Canis lupus LAP3 (Leucine aminopeptidase 3) [A0A5F4C1A4]

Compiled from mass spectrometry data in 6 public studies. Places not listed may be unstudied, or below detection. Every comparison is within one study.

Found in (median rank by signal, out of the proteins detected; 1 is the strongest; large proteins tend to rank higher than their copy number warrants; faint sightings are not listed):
  mammary tumor: #310 of 2000 (1 study)
  MDCK cells (Canis lupus familiaris with Influenza A virus): #310 of 1300 (1 study)
  SI-6 cells (Canis lupus familiaris with Influenza A virus): #340 of 1300 (1 study)
  endothelial colony-forming cells: #1100 of 7200 (1 study)

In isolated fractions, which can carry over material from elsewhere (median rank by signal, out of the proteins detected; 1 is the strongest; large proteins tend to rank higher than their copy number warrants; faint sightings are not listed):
  jejunum, mucus: #53 of 3500 (1 study)
  cecum, mucus: #66 of 2700 (1 study)
  ileum, mucus: #73 of 3100 (1 study)
  duodenum, mucus: #100 of 3300 (1 study)
  distal colon, mucus: #160 of 3600 (1 study)
  proximal colon, mucus: #180 of 3200 (1 study)
  adipose-derived mesenchymal stem cells, culture medium: #110 of 580 (2 studies)